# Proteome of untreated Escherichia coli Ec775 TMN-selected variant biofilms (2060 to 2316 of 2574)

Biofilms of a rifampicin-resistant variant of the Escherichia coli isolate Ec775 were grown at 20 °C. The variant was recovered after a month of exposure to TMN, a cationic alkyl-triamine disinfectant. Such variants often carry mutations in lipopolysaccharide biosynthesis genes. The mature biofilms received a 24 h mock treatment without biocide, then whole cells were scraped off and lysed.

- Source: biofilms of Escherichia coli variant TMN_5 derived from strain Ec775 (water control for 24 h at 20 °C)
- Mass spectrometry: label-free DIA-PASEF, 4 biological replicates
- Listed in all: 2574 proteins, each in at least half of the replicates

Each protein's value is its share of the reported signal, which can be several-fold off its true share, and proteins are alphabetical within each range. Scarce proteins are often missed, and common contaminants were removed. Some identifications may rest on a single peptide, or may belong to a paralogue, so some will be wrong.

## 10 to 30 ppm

| symbol | name |
| --- | --- |
| acpH | Acyl carrier protein phosphodiesterase |
| acpS | Holo-[acyl-carrier-protein] synthase |
| acrR | HTH-type transcriptional regulator AcrR |
| ade | Adenine deaminase |
| adiA | Biodegradative arginine decarboxylase |
| alkB | Alpha-ketoglutarate-dependent dioxygenase AlkB |
| amiB | N-acetylmuramoyl-L-alanine amidase AmiB |
| amiC | N-acetylmuramoyl-L-alanine amidase AmiC |
| amiD | N-acetylmuramoyl-L-alanine amidase AmiD |
| ampG | Anhydromuropeptide permease |
| amtB | Ammonium transporter AmtB |
| apbE | FAD:protein FMN transferase |
| araA | L-arabinose isomerase |
| argA | Amino-acid acetyltransferase |
| arsC | Arsenate reductase |
| baeS | Signal transduction histidine-protein kinase BaeS |
| bdcA | Cyclic-di-GMP-binding biofilm dispersal mediator protein |
| betI | HTH-type transcriptional regulator BetI |
| bioB | Biotin synthase |
| bioF | 8-amino-7-oxononanoate synthase |
| caiD | Carnitinyl-CoA dehydratase |
| ccmF | Cytochrome c-type biogenesis protein CcmF |
| cdaR | Carbohydrate diacid regulator |
| cdh | CDP-diacylglycerol pyrophosphatase |
| chbC | PTS system N,N'-diacetylchitobiose-specific EIIC component |
| cheB | Protein-glutamate methylesterase/protein-glutamine glutaminase |
| citT | Citrate/succinate antiporter |
| clsC | Cardiolipin synthase C |
| cobS | Adenosylcobinamide-GDP ribazoletransferase |
| cobT | Nicotinate-nucleotide--dimethylbenzimidazole phosphoribosyltransferase |
| creB | Transcriptional regulatory protein CreB |
| csiE | Stationary phase-inducible protein CsiE |
| cyaA | Adenylate cyclase |
| cysZ | Sulfate transporter CysZ |
| dacD | D-alanyl-D-alanine carboxypeptidase DacD |
| dcuB | Anaerobic C4-dicarboxylate transporter DcuB |
| dcuS | Sensor histidine kinase DcuS |
| dgcE | Probable diguanylate cyclase DgcE |
| dgcM | Diguanylate cyclase DgcM |
| dgcP | Diguanylate cyclase DgcP |
| dgcZ | Diguanylate cyclase DgcZ |
| dmlR | HTH-type transcriptional regulator DmlR |
| elyC | Envelope biogenesis factor ElyC |
| evgS | Sensor protein EvgS |
| fcl | GDP-L-fucose synthase |
| fdoI | Formate dehydrogenase, cytochrome b556(fdo) subunit |
| feoA | Fe(2+) transport protein A |
| fepC | Ferric enterobactin transport ATP-binding protein FepC |
| fhuE | Hydroxamate siderophore receptor FhuE |
| flhE | Flagellar protein FlhE |
| fliA | RNA polymerase sigma factor FliA |
| fliF | Flagellar M-ring protein |
| fliP | Flagellar biosynthetic protein FliP |
| fsr | Fosmidomycin resistance protein |
| ftnB | Bacterial non-heme ferritin-like protein |
| ftsL | Cell division protein FtsL |
| ftsQ | Cell division protein FtsQ |
| ftsW | Probable peptidoglycan glycosyltransferase FtsW |
| fucI | L-fucose isomerase |
| fucR | L-fucose operon activator |
| gatR | Putative galactitol utilization operon repressor |
| gcvH | Glycine cleavage system H protein |
| gfcB | Uncharacterized lipoprotein GfcB |
| glcF | Glycolate oxidase iron-sulfur subunit |
| glpG | Rhomboid protease GlpG |
| glrK | Sensor histidine kinase GlrK |
| gltS | Sodium/glutamate symporter |
| gmm | GDP-mannose mannosyl hydrolase |
| grxA | Glutaredoxin 1 |
| gsiA | Glutathione import ATP-binding protein GsiA |
| hdfR | HTH-type transcriptional regulator HdfR |
| hha | Hemolysin expression-modulating protein Hha |
| hisM | Histidine/lysine/arginine/ornithine transport system permease protein HisM |
| holB | DNA polymerase III subunit delta' |
| hrpB | ATP-dependent RNA helicase HrpB |
| hyaC | Probable Ni/Fe-hydrogenase 1 B-type cytochrome subunit |
| hyaE | Hydrogenase-1 operon protein HyaE |
| hycC | Formate hydrogenlyase subunit 3 |
| iraP | Anti-adapter protein IraP |
| iscX | Protein IscX |
| kefG | Glutathione-regulated potassium-efflux system ancillary protein KefG |
| kptA | RNA 2'-phosphotransferase |
| lacZ | Beta-galactosidase |
| lapA | Lipopolysaccharide assembly protein A |
| lhgD | L-2-hydroxyglutarate dehydrogenase |
| lipB | Octanoyltransferase |
| livF | High-affinity branched-chain amino acid transport ATP-binding protein LivF |
| lplT | Lysophospholipid transporter LplT |
| lptC | Lipopolysaccharide export system protein LptC |
| lrhA | Probable HTH-type transcriptional regulator LrhA |
| lsrK | Autoinducer-2 kinase |
| lysC | Lysine-sensitive aspartokinase 3 |
| macA | Macrolide export protein MacA |
| malS | Periplasmic alpha-amylase |
| mdaB | NADPH:quinone oxidoreductase MdaB |
| mdlA | Multidrug resistance-like ATP-binding protein MdlA |
| mdlB | Multidrug resistance-like ATP-binding protein MdlB |
| melR | Melibiose operon regulatory protein |
| menA | 1,4-dihydroxy-2-naphthoate octaprenyltransferase |
| menE | 2-succinylbenzoate--CoA ligase |
| mepA | Penicillin-insensitive murein endopeptidase |
| mnaT | L-amino acid N-acyltransferase MnaT |
| mngR | Mannosyl-D-glycerate transport/metabolism system repressor MngR |
| mntS | Small protein MntS |
| mobB | Molybdopterin-guanine dinucleotide biosynthesis adapter protein |
| mqsA | Antitoxin MqsA |
| mraY | Phospho-N-acetylmuramoyl-pentapeptide-transferase |
| mscM | Miniconductance mechanosensitive channel MscM |
| mtgA | Biosynthetic peptidoglycan transglycosylase |
| murR | HTH-type transcriptional regulator MurR |
| mutH | DNA mismatch repair protein MutH |
| nei | Endonuclease 8 |
| nfo | Endonuclease 4 |
| nhaA | Na(+)/H(+) antiporter NhaA |
| nhoA | Arylamine N-acetyltransferase |
| nrdE | Ribonucleoside-diphosphate reductase 2 subunit alpha |
| nrfA | Cytochrome c-552 |
| nudL | Uncharacterized Nudix hydrolase NudL |
| nuoK | NADH-quinone oxidoreductase subunit K |
| ompT | Protease 7 |
| oppC | Oligopeptide transport system permease protein OppC |
| otnK | 3-oxo-tetronate kinase |
| paaH | 3-hydroxyadipyl-CoA dehydrogenase |
| paaJ | 3-oxoadipyl-CoA/3-oxo-5,6-dehydrosuberyl-CoA thiolase |
| paaK | Phenylacetate-coenzyme A ligase |
| paaX | Transcriptional repressor PaaX |
| panF | Sodium/pantothenate symporter |
| pdeC | Probable cyclic di-GMP phosphodiesterase PdeC |
| pgrR | HTH-type transcriptional regulator PgrR |
| pgsA | CDP-diacylglycerol--glycerol-3-phosphate 3-phosphatidyltransferase |
| phoR | Phosphate regulon sensor protein PhoR |
| plsX | Phosphate acyltransferase |
| priA | Replication restart protein PriA |
| punR | HTH-type transcriptional regulator PunR |
| qseB | Transcriptional regulatory protein QseB |
| qseC | Sensor protein QseC |
| rcdA | HTH-type transcriptional regulator RcdA |
| recF | DNA replication and repair protein RecF |
| recG | ATP-dependent DNA helicase RecG |
| recJ | Single-stranded-DNA-specific exonuclease RecJ |
| rfaH | Transcription antitermination protein RfaH |
| rlhA | 23S rRNA 5-hydroxycytidine C2501 synthase |
| rnhA | Ribonuclease HI |
| rppH | RNA pyrophosphohydrolase |
| rspR | HTH-type transcriptional repressor RspR |
| rstB | Sensor protein RstB |
| rsxE | Ion-translocating oxidoreductase complex subunit E |
| ruvC | Crossover junction endodeoxyribonuclease RuvC |
| sbcC | Nuclease SbcCD subunit C |
| sbcD | Nuclease SbcCD subunit D |
| sbmA | Peptide antibiotic transporter SbmA |
| sdaB | L-serine dehydratase 2 |
| sdhC | Succinate dehydrogenase cytochrome b556 subunit |
| srlD | Sorbitol-6-phosphate 2-dehydrogenase |
| srlE | PTS system glucitol/sorbitol-specific EIIB component |
| stpA | DNA-binding protein StpA |
| tadA | tRNA-specific adenosine deaminase |
| tap | Methyl-accepting chemotaxis protein IV |
| tapT | tRNA-uridine aminocarboxypropyltransferase |
| tatE | Sec-independent protein translocase protein TatE |
| tauA | Taurine-binding periplasmic protein |
| tcdA | tRNA threonylcarbamoyladenosine dehydratase |
| tdcB | L-threonine dehydratase catabolic TdcB |
| tdcG | L-serine dehydratase TdcG |
| thiQ | Thiamine import ATP-binding protein ThiQ |
| topB | DNA topoisomerase 3 |
| trg | Methyl-accepting chemotaxis protein III |
| ttdR | HTH-type transcriptional activator TtdR |
| tusB | Protein TusB |
| tusD | Sulfurtransferase TusD |
| tusE | Sulfurtransferase TusE |
| ubiA | 4-hydroxybenzoate octaprenyltransferase |
| ubiV | Ubiquinone biosynthesis protein UbiV |
| ubiX | Flavin prenyltransferase UbiX |
| uspB | Universal stress protein B |
| vsr | DNA mismatch endonuclease Vsr |
| waaS | Lipopolysaccharide core biosynthesis protein WaaS |
| waaZ | Probable 3-deoxy-manno-octulosonic acid transferase |
| xdhD | Probable hypoxanthine oxidase XdhD |
| xerD | Tyrosine recombinase XerD |
| xseA | Exodeoxyribonuclease 7 large subunit |
| xseB | Exodeoxyribonuclease 7 small subunit |
| xylR | Xylose operon regulatory protein |
| yaeP | UPF0253 protein YaeP |
| yahJ | Uncharacterized protein YahJ |
| ybbP | Uncharacterized ABC transporter permease YbbP |
| ybdG | Mechanosensing system component YbdG |
| ybeH | Putative protein YbeH |
| ybeM | Putative protein YbeM |
| ybhR | Probable multidrug ABC transporter permease YbhR |
| ybjT | Putative NAD(P)-binding protein YbjT |
| ybjX | Uncharacterized protein YbjX |
| ycaK | Uncharacterized NAD(P)H oxidoreductase YcaK |
| ycaM | Inner membrane transporter YcaM |
| ycaQ | Interstrand DNA cross-link repair glycosylase |
| ycfJ | Uncharacterized protein YcfJ |
| ycgV | Probable autotransporter YcgV |
| ychA | UPF0162 protein YchA |
| yciW | Uncharacterized protein YciW |
| ydcV | Inner membrane ABC transporter permease protein YdcV |
| ydfI | Uncharacterized oxidoreductase YdfI |
| ydhS | Uncharacterized protein YdhS |
| ydiK | Putative transport protein YdiK |
| yecJ | Uncharacterized protein YecJ |
| yecT | Uncharacterized protein YecT |
| yegH | UPF0053 protein YegH |
| yegV | Uncharacterized sugar kinase YegV |
| yehX | Glycine betaine uptake system ATP-binding protein YehX |
| yeiS | Uncharacterized protein YeiS |
| yejL | UPF0352 protein YejL |
| yfhH | Uncharacterized HTH-type transcriptional regulator YfhH |
| yfhL | Ferredoxin YfhL |
| yfiL | Uncharacterized protein YfiL |
| yfjW | Uncharacterized protein YfjW |
| ygcP | Uncharacterized protein YgcP |
| ygcU | Uncharacterized FAD-linked oxidoreductase YgcU |
| yghX | Putative hydrolase fragment YghX |
| ygiD | 4,5-DOPA dioxygenase extradiol |
| yhfK | Uncharacterized protein YhfK |
| yhfZ | Uncharacterized protein YhfZ |
| yiaJ | DNA-binding transcriptional repressor YiaJ |
| yidE | Putative transport protein YidE |
| yigA | Uncharacterized protein YigA |
| yigZ | IMPACT family member YigZ |
| yihM | Uncharacterized protein YihM |
| yjbB | Putative inorganic phosphate export protein YjbB |
| yjhH | Probable 2-dehydro-3-deoxy-D-pentonate aldolase YjhH |
| yjhI | Uncharacterized HTH-type transcriptional regulator YjhI |
| yjjG | Pyrimidine 5'-nucleotidase YjjG |
| yjjX | Inosine/xanthosine triphosphatase |
| ykgA | Putative HTH-type transcriptional regulator YkgA |
| ynfL | Uncharacterized HTH-type transcriptional regulator YnfL |
| ynjD | Uncharacterized ABC transporter ATP-binding protein YnjD |
| yobD | UPF0266 membrane protein YobD |
| ypdB | Transcriptional regulatory protein YpdB |
| yqeA | Carbamate kinase-like protein YqeA |
| yqeF | Probable acetyl-CoA acetyltransferase |
| yqhC | HTH-type transcriptional regulator YqhC |
| ytfR | Galactofuranose transporter ATP-binding protein YtfR |
| zapB | Cell division protein ZapB |

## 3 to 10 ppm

| gene | name |
| --- | --- |
| betB | Betaine aldehyde dehydrogenase |
| chaA | Sodium-potassium/proton antiporter ChaA |
| dinG | ATP-dependent DNA helicase DinG |
| gcvR | Glycine cleavage system transcriptional repressor |
| ibpB | Small heat shock protein IbpB |
| lpxK | Tetraacyldisaccharide 4'-kinase |
| modC | Molybdenum import ATP-binding protein ModC |
| pgpB | Phosphatidylglycerophosphatase B |
| proY | Proline-specific permease ProY |
| rbsC | Ribose import permease protein RbsC |
| rsxB | Ion-translocating oxidoreductase complex subunit B |
| sdaC | Serine transporter SdaC |
| thrB | Homoserine kinase |
| xylA | Xylose isomerase |
| yehR | Uncharacterized lipoprotein YehR |
| ygcE | Uncharacterized sugar kinase YgcE |
| zinT | Metal-binding protein ZinT |